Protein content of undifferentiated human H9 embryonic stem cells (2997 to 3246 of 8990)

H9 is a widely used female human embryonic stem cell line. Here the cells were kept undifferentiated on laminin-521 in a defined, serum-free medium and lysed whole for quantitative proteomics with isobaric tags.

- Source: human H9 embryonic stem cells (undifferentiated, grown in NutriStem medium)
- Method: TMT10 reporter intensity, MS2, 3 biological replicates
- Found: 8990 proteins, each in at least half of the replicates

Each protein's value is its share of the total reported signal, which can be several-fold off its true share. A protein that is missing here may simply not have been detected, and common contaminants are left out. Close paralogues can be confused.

- DAXX – Death domain-associated protein 6 | 87 ppm
- INTS4 – Integrator complex subunit 4 | 87 ppm
- SEC22B – Vesicle-trafficking protein SEC22b | 87 ppm
- RPL37 – Large ribosomal subunit protein eL37 | 87 ppm
- PRRC1 – Protein PRRC1 | 87 ppm
- EIF4E2 – Eukaryotic translation initiation factor 4E type 2 | 87 ppm
- PDCD4 – Programmed cell death protein 4 | 87 ppm
- CTCF – Transcriptional repressor CTCF | 87 ppm
- GINS4 – DNA replication complex GINS protein SLD5 | 87 ppm
- OSBPL11 – Oxysterol-binding protein-related protein 11 | 87 ppm
- CARS2 – Probable cysteine--tRNA ligase, mitochondrial | 87 ppm
- PALM3 – Paralemmin-3 | 87 ppm
- CZIB – CXXC motif containing zinc binding protein | 87 ppm
- ATG7 – Ubiquitin-like modifier-activating enzyme ATG7 | 87 ppm
- DCAF7 – DDB1- and CUL4-associated factor 7 | 86 ppm
- ADGRL2 – Adhesion G protein-coupled receptor L2 | 86 ppm
- C6orf132 – Uncharacterized protein C6orf132 | 86 ppm
- AUTS2 – Autism susceptibility gene 2 protein | 86 ppm
- PDK1 – [Pyruvate dehydrogenase (acetyl-transferring)] kinase isozyme 1, mitochondrial | 86 ppm
- RCC1L – RCC1-like G exchanging factor-like protein | 86 ppm
- COL5A1 – Collagen alpha-1(V) chain | 86 ppm
- TERF1 – Telomeric repeat-binding factor 1 | 86 ppm
- GTF3C3 – General transcription factor 3C polypeptide 3 | 86 ppm
- TTC38 – Tetratricopeptide repeat protein 38 | 86 ppm
- TOP3A – DNA topoisomerase 3-alpha | 86 ppm
- SFN – 14-3-3 protein sigma | 86 ppm
- MED16 – Mediator of RNA polymerase II transcription subunit 16 | 86 ppm
- ATL1 – Atlastin-1 | 86 ppm
- VPS26B – Vacuolar protein sorting-associated protein 26B | 86 ppm
- TXNDC9 – Thioredoxin domain-containing protein 9 | 86 ppm
- MRPL50 – Large ribosomal subunit protein mL50 | 86 ppm
- KIF5A – Kinesin heavy chain isoform 5A | 86 ppm
- RAP1B/RAP1BL – Ras-related protein Rap-1b | 86 ppm
- ARFGAP1 – ADP-ribosylation factor GTPase-activating protein 1 | 86 ppm
- ORC6 – Origin recognition complex subunit 6 | 86 ppm
- QPRT – Nicotinate-nucleotide pyrophosphorylase [carboxylating] | 86 ppm
- EIF1/EIF1B – Eukaryotic translation initiation factor 1 | 86 ppm
- HOMER1 – Homer protein homolog 1 | 85 ppm
- RAC1 – Ras-related C3 botulinum toxin substrate 1 | 85 ppm
- SSR3 – Translocon-associated protein subunit gamma | 85 ppm
- UGGT2 – UDP-glucose:glycoprotein glucosyltransferase 2 | 85 ppm
- UBA5 – Ubiquitin-like modifier-activating enzyme 5 | 85 ppm
- PAWR – PRKC apoptosis WT1 regulator protein | 85 ppm
- PRR14L – Protein PRR14L | 85 ppm
- CWF19L1 – CWF19-like protein 1 | 85 ppm
- CALB1 – Calbindin | 85 ppm
- MRPL24 – Large ribosomal subunit protein uL24m | 85 ppm
- ARIH1 – E3 ubiquitin-protein ligase ARIH1 | 85 ppm
- DPF2 – Zinc finger protein ubi-d4 | 85 ppm
- NXN – Nucleoredoxin | 85 ppm
- UBR7 – Putative E3 ubiquitin-protein ligase UBR7 | 85 ppm
- KIF1B – Kinesin-like protein KIF1B | 85 ppm
- HDAC6 – Protein deacetylase HDAC6 | 85 ppm
- NAGK – N-acetyl-D-glucosamine kinase | 85 ppm
- NAPRT – Nicotinate phosphoribosyltransferase | 85 ppm
- PLBD2 – Putative phospholipase B-like 2 | 85 ppm
- PPP1R7 – Protein phosphatase 1 regulatory subunit 7 | 85 ppm
- SPCS3 – Signal peptidase complex subunit 3 | 85 ppm
- ATP6V0A1 – V-type proton ATPase 116 kDa subunit a 1 | 85 ppm
- SEPTIN3 – Neuronal-specific septin-3 | 85 ppm
- PTCD1 – Pentatricopeptide repeat-containing protein 1, mitochondrial | 85 ppm
- NPTN – Neuroplastin | 85 ppm
- AKAP8 – A-kinase anchor protein 8 | 85 ppm
- EMC8 – ER membrane protein complex subunit 8 | 85 ppm
- SDE2 – Splicing regulator SDE2 | 85 ppm
- RAD18 – E3 ubiquitin-protein ligase RAD18 | 84 ppm
- NISCH – Nischarin | 84 ppm
- NSA2 – Ribosome biogenesis protein NSA2 homolog | 84 ppm
- COPS6 – COP9 signalosome complex subunit 6 | 84 ppm
- BUD31 – Protein BUD31 homolog | 84 ppm
- MAPK3 – Mitogen-activated protein kinase 3 | 84 ppm
- MRPL16 – Large ribosomal subunit protein uL16m | 84 ppm
- TNS3 – Tensin-3 | 84 ppm
- ITPR2 – Inositol 1,4,5-trisphosphate-gated calcium channel ITPR2 | 84 ppm
- LLGL2 – LLGL scribble cell polarity complex component 2 | 84 ppm
- HCCS – Holocytochrome c-type synthase | 84 ppm
- DIABLO – Diablo IAP-binding mitochondrial protein | 84 ppm
- PREPL – Prolyl endopeptidase-like | 84 ppm
- COX5B – Cytochrome c oxidase subunit 5B, mitochondrial | 84 ppm
- PMS2 – Mismatch repair endonuclease PMS2 | 84 ppm
- ERMP1 – Endoplasmic reticulum metallopeptidase 1 | 84 ppm
- OCRL – Inositol polyphosphate 5-phosphatase OCRL | 84 ppm
- BCKDHA – 2-oxoisovalerate dehydrogenase subunit alpha, mitochondrial | 84 ppm
- YES1 – Tyrosine-protein kinase Yes | 84 ppm
- BIRC2 – Baculoviral IAP repeat-containing protein 2 | 84 ppm
- PDCD6 – Programmed cell death protein 6 | 84 ppm
- GSTM2 – Glutathione S-transferase Mu 2 | 84 ppm
- GGA2 – ADP-ribosylation factor-binding protein GGA2 | 84 ppm
- CDK17 – Cyclin-dependent kinase 17 | 84 ppm
- MSTO1 – Protein misato homolog 1 | 84 ppm
- USP22 – Ubiquitin carboxyl-terminal hydrolase 22 | 84 ppm
- NDUFA8 – NADH dehydrogenase [ubiquinone] 1 alpha subcomplex subunit 8 | 84 ppm
- TXNL4A – Thioredoxin-like protein 4A | 84 ppm
- CEP290 – Centrosomal protein of 290 kDa | 84 ppm
- NDUFAF4 – NADH dehydrogenase [ubiquinone] 1 alpha subcomplex assembly factor 4 | 84 ppm
- CDK5RAP3 – CDK5 regulatory subunit-associated protein 3 | 83 ppm
- DDX51 – ATP-dependent RNA helicase DDX51 | 83 ppm
- TOMM22 – Mitochondrial import receptor subunit TOM22 homolog | 83 ppm
- ARHGAP21 – Rho GTPase-activating protein 21 | 83 ppm
- MTG1 – Mitochondrial ribosome-associated GTPase 1 | 83 ppm
- TRAPPC4 – Trafficking protein particle complex subunit 4 | 83 ppm
- SDC2 – Syndecan-2 | 83 ppm
- GAN – Gigaxonin | 83 ppm
- SNTB2 – Beta-2-syntrophin | 83 ppm
- PAFAH1B2 – Platelet-activating factor acetylhydrolase IB subunit alpha2 | 83 ppm
- TOMM20 – Mitochondrial import receptor subunit TOM20 homolog | 83 ppm
- DHRS7 – Dehydrogenase/reductase SDR family member 7 | 83 ppm
- ACADSB – Short/branched chain specific acyl-CoA dehydrogenase, mitochondrial | 83 ppm
- INTS11 – Integrator complex subunit 11 | 83 ppm
- PPT1 – Palmitoyl-protein thioesterase 1 | 83 ppm
- SNRPD1 – Small nuclear ribonucleoprotein Sm D1 | 83 ppm
- USP32 – Ubiquitin carboxyl-terminal hydrolase 32 | 83 ppm
- FAM114A2 – Protein FAM114A2 | 83 ppm
- PHPT1 – 14 kDa phosphohistidine phosphatase | 83 ppm
- FAM193A – Protein FAM193A | 83 ppm
- UBE2V2 – Ubiquitin-conjugating enzyme E2 variant 2 | 83 ppm
- CRK – Adapter molecule crk | 83 ppm
- TRIP13 – Pachytene checkpoint protein 2 homolog | 83 ppm
- PSME2 – Proteasome activator complex subunit 2 | 83 ppm
- NCSTN – Nicastrin | 82 ppm
- PIGT – GPI-anchor transamidase component PIGT | 82 ppm
- POLRMT – DNA-directed RNA polymerase, mitochondrial | 82 ppm
- NFU1 – NFU1 iron-sulfur cluster scaffold homolog, mitochondrial | 82 ppm
- PCLAF – PCNA-associated factor | 82 ppm
- EXOSC3 – Exosome complex component RRP40 | 82 ppm
- GCC1 – GRIP and coiled-coil domain-containing protein 1 | 82 ppm
- VWA5A – von Willebrand factor A domain-containing protein 5A | 82 ppm
- TTI2 – TELO2-interacting protein 2 | 82 ppm
- SORT1 – Sortilin | 82 ppm
- CD2BP2 – CD2 antigen cytoplasmic tail-binding protein 2 | 82 ppm
- AMT – Aminomethyltransferase, mitochondrial | 82 ppm
- NUCKS1 – Nuclear ubiquitous casein and cyclin-dependent kinase substrate 1 | 82 ppm
- WWC2 – Protein WWC2 | 82 ppm
- TRIM26 – Tripartite motif-containing protein 26 | 82 ppm
- GTPBP10 – GTP-binding protein 10 | 82 ppm
- WRNIP1 – ATPase WRNIP1 | 82 ppm
- CYP20A1 – Cytochrome P450 20A1 | 82 ppm
- CHUK – Inhibitor of nuclear factor kappa-B kinase subunit alpha | 82 ppm
- DAAM1 – Disheveled-associated activator of morphogenesis 1 | 82 ppm
- RPA2 – Replication protein A 32 kDa subunit | 82 ppm
- WFS1 – Wolframin | 82 ppm
- CCDC80 – Coiled-coil domain-containing protein 80 | 82 ppm
- QNG1 – Queuosine 5'-phosphate N-glycosylase/hydrolase | 82 ppm
- TWF1 – Twinfilin-1 | 82 ppm
- P4HA2 – Prolyl 4-hydroxylase subunit alpha-2 | 82 ppm
- LIPA – Lysosomal acid lipase/cholesteryl ester hydrolase | 82 ppm
- NDUFS2 – NADH dehydrogenase [ubiquinone] iron-sulfur protein 2, mitochondrial | 81 ppm
- PARVA – Alpha-parvin | 81 ppm
- NOPCHAP1 – NOP protein chaperone 1 | 81 ppm
- AATF – Protein AATF | 81 ppm
- NFRKB – Nuclear factor related to kappa-B-binding protein | 81 ppm
- MAN1B1 – Endoplasmic reticulum mannosyl-oligosaccharide 1,2-alpha-mannosidase | 81 ppm
- SCO1 – Protein SCO1 homolog, mitochondrial | 81 ppm
- PKN2 – Serine/threonine-protein kinase N2 | 81 ppm
- EMC7 – Endoplasmic reticulum membrane protein complex subunit 7 | 81 ppm
- LGALS3BP – Galectin-3-binding protein | 81 ppm
- UBQLN4 – Ubiquilin-4 | 81 ppm
- RASA2 – Ras GTPase-activating protein 2 | 81 ppm
- SRSF4 – Serine/arginine-rich splicing factor 4 | 81 ppm
- N4BP3 – NEDD4-binding protein 3 | 81 ppm
- TBK1 – Serine/threonine-protein kinase TBK1 | 81 ppm
- POLD2 – DNA polymerase delta subunit 2 | 81 ppm
- SF3B6 – Splicing factor 3B subunit 6 | 81 ppm
- LIMD1 – LIM domain-containing protein 1 | 81 ppm
- PIN1 – Peptidyl-prolyl cis-trans isomerase NIMA-interacting 1 | 81 ppm
- ABHD12 – Lysophosphatidylserine lipase ABHD12 | 81 ppm
- PI4K2A – Phosphatidylinositol 4-kinase type 2-alpha | 81 ppm
- TFB1M – Dimethyladenosine transferase 1, mitochondrial | 81 ppm
- PCDHGC3 – Protocadherin gamma-C3 | 81 ppm
- NFYC – Nuclear transcription factor Y subunit gamma | 81 ppm
- KANK1 – KN motif and ankyrin repeat domain-containing protein 1 | 81 ppm
- CLU – Clusterin | 81 ppm
- TIMELESS – Protein timeless homolog | 81 ppm
- NELFCD – Negative elongation factor C/D | 81 ppm
- EIF6 – Eukaryotic translation initiation factor 6 | 81 ppm
- VPS16 – Vacuolar protein sorting-associated protein 16 homolog | 80 ppm
- CASC3 – Protein CASC3 | 80 ppm
- DNAAF10 – Dynein axonemal assembly factor 10 | 80 ppm
- ZBTB10 – Zinc finger and BTB domain-containing protein 10 | 80 ppm
- GMPR2 – GMP reductase 2 | 80 ppm
- SLC25A12 – Electrogenic aspartate/glutamate antiporter SLC25A12, mitochondrial | 80 ppm
- IGSF8 – Immunoglobulin superfamily member 8 | 80 ppm
- PFDN6 – Prefoldin subunit 6 | 80 ppm
- DCP1B – mRNA-decapping enzyme 1B | 80 ppm
- PHACTR4 – Phosphatase and actin regulator 4 | 80 ppm
- AURKA – Aurora kinase A | 80 ppm
- ARHGAP26 – Rho GTPase-activating protein 26 | 80 ppm
- DDX49 – Probable ATP-dependent RNA helicase DDX49 | 80 ppm
- KIAA1143 – Uncharacterized protein KIAA1143 | 80 ppm
- ARFGEF2 – Brefeldin A-inhibited guanine nucleotide-exchange protein 2 | 80 ppm
- TNS1 – Tensin-1 | 80 ppm
- MEX3A – RNA-binding protein MEX3A | 80 ppm
- RCL1 – RNA 3'-terminal phosphate cyclase-like protein | 80 ppm
- RINT1 – RAD50-interacting protein 1 | 80 ppm
- RTCA – RNA 3'-terminal phosphate cyclase | 80 ppm
- THNSL1 – Threonine synthase-like 1 | 80 ppm
- NOL8 – Nucleolar protein 8 | 80 ppm
- NAB2 – NGFI-A-binding protein 2 | 80 ppm
- MRPL46 – Large ribosomal subunit protein mL46 | 80 ppm
- CABIN1 – Calcineurin-binding protein cabin-1 | 80 ppm
- ABRAXAS2 – BRISC complex subunit Abraxas 2 | 80 ppm
- COG3 – Conserved oligomeric Golgi complex subunit 3 | 80 ppm
- EXOSC7 – Exosome complex component RRP42 | 79 ppm
- AKAP8L – A-kinase anchor protein 8-like | 79 ppm
- MRPS34 – Small ribosomal subunit protein mS34 | 79 ppm
- ZNF687 – Zinc finger protein 687 | 79 ppm
- ENOPH1 – Enolase-phosphatase E1 | 79 ppm
- NUP58 – Nucleoporin p58/p45 | 79 ppm
- RRAS2 – Ras-related protein R-Ras2 | 79 ppm
- OPLAH – 5-oxoprolinase | 79 ppm
- NAA16 – N-alpha-acetyltransferase 16, NatA auxiliary subunit | 79 ppm
- COX7A2L – Cytochrome c oxidase subunit 7A2-like, mitochondrial | 79 ppm
- UNC119B – Protein unc-119 homolog B | 79 ppm
- ECT2 – Protein ECT2 | 79 ppm
- OCIAD2 – OCIA domain-containing protein 2 | 79 ppm
- SAP130 – Histone deacetylase complex subunit SAP130 | 79 ppm
- IMP3 – U3 small nucleolar ribonucleoprotein protein IMP3 | 79 ppm
- GTF2E1 – General transcription factor IIE subunit 1 | 79 ppm
- CPOX – Oxygen-dependent coproporphyrinogen-III oxidase, mitochondrial | 79 ppm
- DDI2 – Protein DDI1 homolog 2 | 79 ppm
- ARL2 – ADP-ribosylation factor-like protein 2 | 79 ppm
- HOOK3 – Protein Hook homolog 3 | 79 ppm
- SUMO2 – Small ubiquitin-related modifier 2 | 79 ppm
- STXBP4 – Syntaxin-binding protein 4 | 79 ppm
- SPAG5 – Sperm-associated antigen 5 | 79 ppm
- HEATR3 – HEAT repeat-containing protein 3 | 79 ppm
- SPC25 – Kinetochore protein Spc25 | 79 ppm
- TMED7 – Transmembrane emp24 domain-containing protein 7 | 79 ppm
- SCAMP3 – Secretory carrier-associated membrane protein 3 | 79 ppm
- NSD3 – Histone-lysine N-methyltransferase NSD3 | 79 ppm
- BPNT2 – Golgi-resident adenosine 3',5'-bisphosphate 3'-phosphatase | 79 ppm
- OGFR – Opioid growth factor receptor | 79 ppm
- ADAM17 – Disintegrin and metalloproteinase domain-containing protein 17 | 79 ppm
- TMA16 – Translation machinery-associated protein 16 | 79 ppm
- ANAPC2 – Anaphase-promoting complex subunit 2 | 79 ppm
- MRPL9 – Large ribosomal subunit protein bL9m | 79 ppm
- LAD1 – Ladinin-1 | 79 ppm
- PIH1D1 – PIH1 domain-containing protein 1 | 79 ppm
- CCDC12 – Coiled-coil domain-containing protein 12 | 78 ppm
- ALG1 – Chitobiosyldiphosphodolichol beta-mannosyltransferase | 78 ppm
- EPHA1 – Ephrin type-A receptor 1 | 78 ppm
- SAR1B – Small COPII coat GTPase SAR1B | 78 ppm
- CTSA – Lysosomal protective protein | 78 ppm
- TOLLIP – Toll-interacting protein | 78 ppm
- MTIF2 – Translation initiation factor IF-2, mitochondrial | 78 ppm
- RPP38 – Ribonuclease P protein subunit p38 | 78 ppm
- MCU – Calcium uniporter protein, mitochondrial | 78 ppm
- COA7 – Cytochrome c oxidase assembly factor 7 | 78 ppm
- MAPK14 – Mitogen-activated protein kinase 14 | 78 ppm
- SNRPC – U1 small nuclear ribonucleoprotein C | 78 ppm